== Endoplasmic reticulum immunoprecipitate compared with whole-cell lysate in human HEK293T cells [1-279 of 558] ==

Intact endoplasmic reticulum was pulled down with anti-HA magnetic beads from homogenized HEK293T cells that expressed HA-tagged EMC3, a subunit of the ER membrane protein complex, fused to mScarlet. This ER fraction is compared here with whole-cell lysate from the same cells. Proteins that are higher in the pull-down are candidates for ER residence, and proteins that are lower are largely from other compartments.

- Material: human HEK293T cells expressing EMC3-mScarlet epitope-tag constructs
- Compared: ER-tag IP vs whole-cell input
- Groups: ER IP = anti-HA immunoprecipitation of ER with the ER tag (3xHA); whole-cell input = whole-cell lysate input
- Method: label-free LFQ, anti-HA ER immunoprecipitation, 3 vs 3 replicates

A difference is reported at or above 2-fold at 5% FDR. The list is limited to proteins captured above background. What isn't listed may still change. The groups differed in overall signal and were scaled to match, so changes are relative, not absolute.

Of 2106 proteins tested, 478 were higher and 80 lower in “ER IP” than in “whole-cell input”.

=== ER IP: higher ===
- SLC27A4 – Long-chain fatty acid transport protein 4 [980-fold]
- ATP13A1 – Endoplasmic reticulum transmembrane helix translocase [470-fold]
- ERLIN1 – Erlin-1 [460-fold]
- MIA3 – Transport and Golgi organization protein 1 homolog [450-fold]
- CLPTM1 – Putative lipid scramblase CLPTM1 [430-fold]
- TOR1AIP2 – Torsin-1A-interacting protein 2 [270-fold]
- STIM1 – Stromal interaction molecule 1 [260-fold]
- NBAS – NBAS subunit of NRZ tethering complex [250-fold]
- LAMC1 – Laminin subunit gamma-1 [240-fold]
- ATL2 – Atlastin-2 [230-fold]
- TMX3 – Protein disulfide-isomerase TMX3 [230-fold]
- GDPD1 – Lysophospholipase D GDPD1 [220-fold]
- HACL1 – 2-hydroxyacyl-CoA lyase 1 [210-fold]
- CRTAP – Cartilage-associated protein [200-fold]
- LAMB1 – Laminin subunit beta-1 [200-fold]
- MOSPD2 – Motile sperm domain-containing protein 2 [190-fold]
- ILVBL – 2-hydroxyacyl-CoA lyase 2 [180-fold]
- CYP51A1 – Lanosterol 14-alpha demethylase [180-fold]
- SPCS2 – Signal peptidase complex subunit 2 [170-fold]
- ESYT2 – Extended synaptotagmin-2 [160-fold]
- DHRS7B – Dehydrogenase/reductase SDR family member 7B [160-fold]
- MOGS – Mannosyl-oligosaccharide glucosidase [160-fold]
- TMTC3 – Protein O-mannosyl-transferase TMTC3 [160-fold]
- POGLUT3 – Protein O-glucosyltransferase 3 [140-fold]
- P4HA2 – Prolyl 4-hydroxylase subunit alpha-2 [140-fold]
- LNPK – Endoplasmic reticulum junction formation protein lunapark [140-fold]
- ATL3 – Atlastin-3 [140-fold]
- CLGN – Calmegin [130-fold]
- NCLN – BOS complex subunit NCLN [130-fold]
- BCAP29 – B-cell receptor-associated protein 29 [110-fold]
- AUP1 – Lipid droplet-regulating VLDL assembly factor AUP1 [100-fold]
- ZMPSTE24 – CAAX prenyl protease 1 homolog [100-fold]
- MAGT1 – Dolichyl-diphosphooligosaccharide--protein glycosyltransferase subunit MAGT1 [96-fold]
- OSBPL8 – Oxysterol-binding protein-related protein 8 [94-fold]
- NCSTN – Nicastrin [92-fold]
- TMEM205 – Transmembrane protein 205 [92-fold]
- LRPAP1 – Alpha-2-macroglobulin receptor-associated protein [89-fold]
- FKBP7 – Peptidyl-prolyl cis-trans isomerase FKBP7 [87-fold]
- P3H1 – Prolyl 3-hydroxylase 1 [83-fold]
- PLOD2 – Procollagen-lysine,2-oxoglutarate 5-dioxygenase 2 [78-fold]
- MLEC – Malectin [75-fold]
- DHCR24 – Delta(24)-sterol reductase [74-fold]
- ALDH3A2 – Aldehyde dehydrogenase family 3 member A2 [69-fold]
- SEL1L – Protein sel-1 homolog 1 [67-fold]
- BNIP1 – Vesicle transport protein SEC20 [66-fold]
- NENF – Neudesin [61-fold]
- STT3B – Dolichyl-diphosphooligosaccharide--protein glycosyltransferase subunit STT3B [60-fold]
- SLC39A7 – Zinc transporter SLC39A7 [57-fold]
- ADPGK – ADP-dependent glucokinase [56-fold]
- COL6A1 – Collagen alpha-1(VI) chain [55-fold]
- SPTLC1 – Serine palmitoyltransferase 1 [54-fold]
- IKBIP – Inhibitor of nuclear factor kappa-B kinase-interacting protein [53-fold]
- PCYOX1 – Prenylcysteine oxidase 1 [53-fold]
- SEC61A1 – Protein transport protein Sec61 subunit alpha isoform 1 [53-fold]
- FAR1 – Fatty acyl-CoA reductase 1 [51-fold]
- EBP – 3-beta-hydroxysteroid-Delta(8),Delta(7)-isomerase [51-fold]
- LSS – Lanosterol synthase [50-fold]
- PDIA5 – Protein disulfide-isomerase A5 [50-fold]
- UFSP2 – Ufm1-specific protease 2 [49-fold]
- UBXN4 – UBX domain-containing protein 4 [49-fold]
- TBL2 – Transducin beta-like protein 2 [46-fold]
- DNAJC1 – DnaJ homolog subfamily C member 1 [45-fold]
- SEC62 – Translocation protein SEC62 [44-fold]
- CPD – Carboxypeptidase D [43-fold]
- DHCR7 – 7-dehydrocholesterol reductase [41-fold]
- PEX14 – Peroxisomal membrane protein PEX14 [40-fold]
- FDFT1 – Squalene synthase [40-fold]
- ELMOD2 – ELMO domain-containing protein 2 [40-fold]
- DPM1 – Dolichol-phosphate mannosyltransferase subunit 1 [39-fold]
- ALG5 – Dolichyl-phosphate beta-glucosyltransferase [39-fold]
- DCAKD – Dephospho-CoA kinase domain-containing protein [38-fold]
- APP – Amyloid-beta precursor protein [37-fold]
- CDK5RAP3 – CDK5 regulatory subunit-associated protein 3 [36-fold]
- DNAJC3 – DnaJ homolog subfamily C member 3 [35-fold]
- PTPN1 – Tyrosine-protein phosphatase non-receptor type 1 [35-fold]
- RNF5 – E3 ubiquitin-protein ligase RNF5 [34-fold]
- CDKAL1 – Threonylcarbamoyladenosine tRNA methylthiotransferase [34-fold]
- RDH11 – Retinol dehydrogenase 11 [33-fold]
- POR – NADPH--cytochrome P450 reductase [33-fold]
- CYB5A – Cytochrome b5 [33-fold]
- SACM1L – Phosphatidylinositol-3-phosphatase SAC1 [33-fold]
- HSD17B11 – Estradiol 17-beta-dehydrogenase 11 [33-fold]
- ACSL3 – Fatty acid CoA ligase Acsl3 [33-fold]
- UGGT1 – UDP-glucose:glycoprotein glucosyltransferase 1 [31-fold]
- PREB – Guanine nucleotide-exchange factor SEC12 [29-fold]
- CRELD2 – Protein disulfide isomerase CRELD2 [29-fold]
- PRXL2A – Peroxiredoxin-like 2A [29-fold]
- ATP6AP2 – Renin receptor [29-fold]
- COLGALT1 – Procollagen galactosyltransferase 1 [27-fold]
- CYB5B – Cytochrome b5 type B [27-fold]
- MINPP1 – Multiple inositol polyphosphate phosphatase 1 [26-fold]
- ERLEC1 – Endoplasmic reticulum lectin 1 [26-fold]
- NOMO1 – BOS complex subunit NOMO1 [26-fold]
- ITGB1 – Integrin beta-1 [25-fold]
- REEP5 – Receptor expression-enhancing protein 5 [25-fold]
- ATP2A2 – Sarcoplasmic/endoplasmic reticulum calcium ATPase 2 [24-fold]
- DPM3 – Dolichol-phosphate mannosyltransferase subunit 3 [24-fold]
- EPHX1 – Epoxide hydrolase 1 [24-fold]
- TMEM38B – Trimeric intracellular cation channel type B [24-fold]

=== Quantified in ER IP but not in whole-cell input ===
- JAGN1 – Protein jagunal homolog 1 [3/3 replicates]
- DHRS7 – Dehydrogenase/reductase SDR family member 7 [3/3 replicates]
- KDSR – 3-ketodihydrosphingosine reductase [3/3 replicates]
- SDF2L1 – Stromal cell-derived factor 2-like protein 1 [3/3 replicates]
- PRAF2 – PRA1 family protein 2 [3/3 replicates]
- UBE2G2 – Ubiquitin-conjugating enzyme E2 G2 [3/3 replicates]
- CLCC1 – Chloride channel CLIC-like protein 1 [3/3 replicates]
- WLS – Protein wntless homolog [3/3 replicates]
- FADS1 – Acyl-CoA (8-3)-desaturase [3/3 replicates]
- PTDSS2 – Phosphatidylserine synthase 2 [3/3 replicates]
- RFT1 – Man(5)GlcNAc(2)-PP-dolichol translocation protein RFT1 [3/3 replicates]
- RTN3 – Reticulon [3/3 replicates]
- AGPAT1 – 1-acyl-sn-glycerol-3-phosphate acyltransferase alpha [3/3 replicates]
- ATP6AP1 – V-type proton ATPase subunit S1 [3/3 replicates]
- RAB5IF – GEL complex subunit OPTI [3/3 replicates]
- PEX3 – Peroxisomal biogenesis factor 3 [3/3 replicates]
- GGCX – Vitamin K-dependent gamma-carboxylase [3/3 replicates]
- GHDC – GH3 domain-containing protein [3/3 replicates]
- SURF4 – Surfeit locus protein 4 [3/3 replicates]
- TRAM1 – Translocating chain-associated membrane protein 1 [3/3 replicates]
- HMOX1 – Heme oxygenase 1 [3/3 replicates]
- AMFR – E3 ubiquitin-protein ligase AMFR [3/3 replicates]
- VKORC1L1 – Vitamin K epoxide reductase complex subunit 1-like protein 1 [3/3 replicates]
- HLA-B – HLA class I histocompatibility antigen, B alpha chain [3/3 replicates]
- CCDC167 – Coiled-coil domain-containing protein 167 [3/3 replicates]
- PON2 – Serum paraoxonase/arylesterase 2 [3/3 replicates]
- CEPT1 – Choline/ethanolaminephosphotransferase 1 [3/3 replicates]
- USE1 – Vesicle transport protein USE1 [3/3 replicates]
- SSR3 – Translocon-associated protein subunit gamma [3/3 replicates]
- TMEM230 – Transmembrane protein 230 [3/3 replicates]
- C6orf120 – UPF0669 protein C6orf120 [3/3 replicates]
- POFUT1 – GDP-fucose protein O-fucosyltransferase 1 [3/3 replicates]
- RAB9A – Ras-related protein Rab-9A [3/3 replicates]
- TMEM41A – Transmembrane protein 41A [3/3 replicates]
- MXRA7 – Matrix-remodeling-associated protein 7 [3/3 replicates]
- CYP20A1 – Cytochrome P450 20A1 [3/3 replicates]
- TMEM245 – Transmembrane protein 245 [3/3 replicates]
- SELENOS – Selenoprotein S [3/3 replicates]
- WFS1 – Wolframin [3/3 replicates]
- TMEM161A – Transmembrane protein 161A [3/3 replicates]
- ABHD6 – Monoacylglycerol lipase ABHD6 [3/3 replicates]
- PCYOX1L – Prenylcysteine oxidase 1-like [3/3 replicates]
- BRI3BP – BRI3-binding protein [3/3 replicates]
- STIM2 – Stromal interaction molecule 2 [3/3 replicates]
- SGPP1 – Sphingosine-1-phosphate phosphatase 1 [3/3 replicates]
- CCDC134 – Coiled-coil domain-containing protein 134 [3/3 replicates]
- PKMYT1 – Membrane-associated tyrosine- and threonine-specific cdc2-inhibitory kinase [3/3 replicates]
- OGFOD3 – 2-oxoglutarate and iron-dependent oxygenase domain-containing protein 3 [3/3 replicates]
- COL4A2 – Collagen alpha-2(IV) chain [3/3 replicates]
- FAM8A1 – Protein FAM8A1 [3/3 replicates]
- TMUB2 – Transmembrane and ubiquitin-like domain-containing protein 2 [3/3 replicates]
- SELENOF – Selenoprotein F [3/3 replicates]
- VMA22 – Vacuolar ATPase assembly protein VMA22 [3/3 replicates]
- FAM241A – Uncharacterized protein FAM241A [3/3 replicates]
- MPDU1 – Mannose-P-dolichol utilization defect 1 protein [3/3 replicates]
- CRELD1 – Protein disulfide isomerase CRELD1 [3/3 replicates]
- ALG11 – GDP-Man:Man(3)GlcNAc(2)-PP-Dol alpha-1,2-mannosyltransferase [3/3 replicates]
- PDZD8 – PDZ domain-containing protein 8 [3/3 replicates]
- NCEH1 – Neutral cholesterol ester hydrolase 1 [3/3 replicates]
- RNF170 – E3 ubiquitin-protein ligase RNF170 [3/3 replicates]
- HSD17B7 – 3-keto-steroid reductase/17-beta-hydroxysteroid dehydrogenase 7 [3/3 replicates]
- ACBD5 – Acyl-CoA-binding domain-containing protein 5 [3/3 replicates]
- PEX11B – Peroxisomal membrane protein 11B [3/3 replicates]
- ACOT8 – Acyl-coenzyme A thioesterase 8 [3/3 replicates]
- APLP2 – Amyloid beta precursor like protein 2 [3/3 replicates]
- RAB29 – Ras-related protein Rab-7L1 [3/3 replicates]
- SEC11C – Signal peptidase complex catalytic subunit SEC11C [3/3 replicates]
- LEMD2 – LEM domain-containing protein 2 [3/3 replicates]
- TM2D3 – TM2 domain-containing protein 3 [3/3 replicates]
- HACD2 – Very-long-chain (3R)-3-hydroxyacyl-CoA dehydratase 2 [3/3 replicates]
- CLN6 – Ceroid-lipofuscinosis neuronal protein 6 [3/3 replicates]
- DERL1 – Derlin-1 [3/3 replicates]
- TMT1B – Thiol S-methyltransferase TMT1B [3/3 replicates]
- TTC13 – Tetratricopeptide repeat protein 13 [3/3 replicates]
- ALG2 – Alpha-1,3/1,6-mannosyltransferase ALG2 [3/3 replicates]
- PIGG – GPI ethanolamine phosphate transferase 2, catalytic subunit [3/3 replicates]
- P3H3 – Prolyl 3-hydroxylase 3 [3/3 replicates]
- LPCAT3 – Lysophospholipid acyltransferase 5 [3/3 replicates]
- TMEM259 – Membralin [3/3 replicates]
- ANKRD46 – Ankyrin repeat domain-containing protein 46 [3/3 replicates]
- TMX4 – Thioredoxin-related transmembrane protein 4 [3/3 replicates]
- STRN – Striatin [3/3 replicates]
- CST3 – Cystatin-C [3/3 replicates]
- CERS1 – Ceramide synthase 1 [3/3 replicates]
- ICMT – Protein-S-isoprenylcysteine O-methyltransferase [3/3 replicates]
- NUP98 – Nuclear pore complex protein Nup98-Nup96 [3/3 replicates]
- TAP2 – Antigen peptide transporter 2 [3/3 replicates]
- TEX2 – Testis-expressed protein 2 [3/3 replicates]
- AGPAT3 – 1-acyl-sn-glycerol-3-phosphate acyltransferase gamma [3/3 replicates]
- WWOX – WW domain-containing oxidoreductase [3/3 replicates]
- USP33 – Ubiquitin carboxyl-terminal hydrolase 33 [3/3 replicates]
- SLC25A17 – Peroxisomal membrane protein PMP34 [3/3 replicates]
- MBOAT2 – Membrane-bound glycerophospholipid O-acyltransferase 2 [3/3 replicates]
- GXYLT1 – Glucoside xylosyltransferase 1 [3/3 replicates]
- DECR2 – Peroxisomal 2,4-dienoyl-CoA reductase [(3E)-enoyl-CoA-producing] [3/3 replicates]
- TLCD3A – TLC domain-containing protein 3A [3/3 replicates]
- THEM6 – Protein THEM6 [3/3 replicates]
- PHYH – Phytanoyl-CoA dioxygenase, peroxisomal [3/3 replicates]
- PBXIP1 – Pre-B-cell leukemia transcription factor-interacting protein 1 [3/3 replicates]
- PEX19 – Peroxisomal biogenesis factor 19 [3/3 replicates]

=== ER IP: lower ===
- TAGLN2 – Transgelin-2 [150-fold]
- RPS7 – Small ribosomal subunit protein eS7 [38-fold]
- VARS1 – Valine--tRNA ligase [14-fold]
- GLRX3 – Glutaredoxin-3 [12-fold]
- EEF1D – Elongation factor 1-delta [11-fold]
- MDH1 – Malate dehydrogenase, cytoplasmic [7.3-fold]
- CNBP – CCHC-type zinc finger nucleic acid binding protein [7.1-fold]
- PSMD2 – 26S proteasome non-ATPase regulatory subunit 2 [6.9-fold]
- UBE2N – Ubiquitin-conjugating enzyme E2 N [6.9-fold]
- LDHA – L-lactate dehydrogenase A chain [5.9-fold]
- DCTN2 – Dynactin subunit 2 [5.6-fold]
- PSMB5 – Proteasome subunit beta type-5 [5.3-fold]
- LDHB – L-lactate dehydrogenase B chain [4.7-fold]
- GOT2 – Aspartate aminotransferase, mitochondrial [4.6-fold]
- AGK – Acylglycerol kinase, mitochondrial [4.5-fold]
- PRDX5 – Peroxiredoxin-5, mitochondrial [4.3-fold]
- PSMD11 – 26S proteasome non-ATPase regulatory subunit 11 [4.2-fold]
- HDHD5 – Haloacid dehalogenase-like hydrolase domain-containing 5 [4.1-fold]
- LARS1 – Leucine--tRNA ligase, cytoplasmic [4-fold]
- MAPRE1 – Microtubule-associated protein RP/EB family member 1 [3.9-fold]
- MT-CO2 – Cytochrome c oxidase subunit 2 [3.9-fold]
- PSMC2 – 26S proteasome regulatory subunit 7 [3.9-fold]
- PSMC3 – 26S proteasome regulatory subunit 6A [3.9-fold]
- PSMA7 – Proteasome subunit alpha type-7 [3.9-fold]
- PSMA1 – Proteasome subunit alpha type-1 [3.9-fold]
- MRPL3 – Large ribosomal subunit protein uL3m [3.8-fold]
- RPS13 – Small ribosomal subunit protein uS15 [3.6-fold]
- ALDH7A1 – Alpha-aminoadipic semialdehyde dehydrogenase [3.5-fold]
- NIPSNAP1 – Protein NipSnap homolog 1 [3.4-fold]
- DLAT – Dihydrolipoyllysine-residue acetyltransferase component of pyruvate dehydrogenase complex, mitochondrial [3.3-fold]
- CHCHD3 – MICOS complex subunit MIC19 [3.3-fold]
- PTMA – Prothymosin alpha [3.3-fold]
- PSMC6 – 26S proteasome regulatory subunit 10B [3.2-fold]
- PDCD5 – Programmed cell death protein 5 [3.2-fold]
- AK2 – Adenylate kinase 2, mitochondrial [3.1-fold]
- RIDA – 2-iminobutanoate/2-iminopropanoate deaminase [2.9-fold]
- PSMD13 – 26S proteasome non-ATPase regulatory subunit 13 [2.9-fold]
- TIMM44 – Mitochondrial import inner membrane translocase subunit TIM44 [2.9-fold]
- KPNB1 – Importin subunit beta-1 [2.9-fold]
- ETFB – Electron transfer flavoprotein subunit beta [2.9-fold]
- CSE1L – Exportin-2 [2.8-fold]
- PHGDH – D-3-phosphoglycerate dehydrogenase [2.8-fold]
- AK4 – Adenylate kinase 4, mitochondrial [2.8-fold]
- CPOX – Oxygen-dependent coproporphyrinogen-III oxidase, mitochondrial [2.8-fold]
- ATP5PO – ATP synthase peripheral stalk subunit OSCP, mitochondrial [2.8-fold]
- SMC4 – Structural maintenance of chromosomes protein 4 [2.7-fold]
- MTHFD2 – Bifunctional methylenetetrahydrofolate dehydrogenase/cyclohydrolase, mitochondrial [2.7-fold]
- RPS25 – Small ribosomal subunit protein eS25 [2.7-fold]
- TIMM13 – Mitochondrial import inner membrane translocase subunit Tim13 [2.5-fold]
- MRPL12 – Large ribosomal subunit protein bL12m [2.5-fold]
- NAXE – NAD(P)H-hydrate epimerase [2.5-fold]
- PSMD14 – 26S proteasome non-ATPase regulatory subunit 14 [2.5-fold]
- SHMT2 – Serine hydroxymethyltransferase, mitochondrial [2.5-fold]
- ALDH2 – Aldehyde dehydrogenase, mitochondrial [2.4-fold]
- PDHB – Pyruvate dehydrogenase E1 component subunit beta, mitochondrial [2.4-fold]
- MRPS14 – Small ribosomal subunit protein uS14m [2.4-fold]
- TOMM70 – Mitochondrial import receptor subunit TOM70 [2.4-fold]
- PMPCB – Mitochondrial-processing peptidase subunit beta [2.4-fold]
- ATP5ME – ATP synthase F(0) complex subunit e, mitochondrial [2.4-fold]
- FH – Fumarate hydratase, mitochondrial [2.4-fold]
- PPP2R1A – Serine/threonine-protein phosphatase 2A 65 kDa regulatory subunit A alpha isoform [2.4-fold]
- PPIF – Peptidyl-prolyl cis-trans isomerase F, mitochondrial [2.3-fold]
- UQCRFS1/UQCRFS1P1 – Cytochrome b-c1 complex subunit Rieske, mitochondrial [2.3-fold]
- ALDH1B1 – Aldehyde dehydrogenase X, mitochondrial [2.3-fold]
- ATP5F1C – ATP synthase F(1) complex subunit gamma, mitochondrial [2.3-fold]
- CS – Citrate synthase, mitochondrial [2.3-fold]
- ECHS1 – Enoyl-CoA hydratase, mitochondrial [2.3-fold]
- LETM1 – Mitochondrial proton/calcium exchanger protein [2.2-fold]
- IPO5 – Importin-5 [2.2-fold]
- PNPT1 – Polyribonucleotide nucleotidyltransferase 1, mitochondrial [2.2-fold]
- TARS2 – Threonine--tRNA ligase, mitochondrial [2.2-fold]
- PHB2 – Prohibitin-2 [2.2-fold]
- NDUFS1 – NADH-ubiquinone oxidoreductase 75 kDa subunit, mitochondrial [2.2-fold]
- IARS1 – Isoleucine--tRNA ligase, cytoplasmic [2.2-fold]
- TUFM – Elongation factor Tu, mitochondrial [2.1-fold]
- KARS1 – Lysine--tRNA ligase [2.1-fold]
- UQCRH – Cytochrome b-c1 complex subunit 6, mitochondrial [2.1-fold]
- NUP43 – Nucleoporin Nup43 [2.1-fold]
- SLIRP – SRA stem-loop-interacting RNA-binding protein, mitochondrial [2-fold]
- SLC25A5 – ADP/ATP translocase 2 [2-fold]

The ER pull-down concentrates the signal peptidase and translocon-associated machinery (SPCS2, SSR1), glycan-processing enzymes (MOGS), the ER-shaping atlastins and lunapark, and sterol synthesis (CYP51A1). Cytosolic proteasome subunits, aminoacyl-tRNA synthetases and lactate dehydrogenases are depleted, as are many mitochondrial matrix proteins. Ribosomal proteins are mixed: RPL37 is enriched but RPS7 and RPS13 are depleted, and ribosomal proteins overall are unchanged.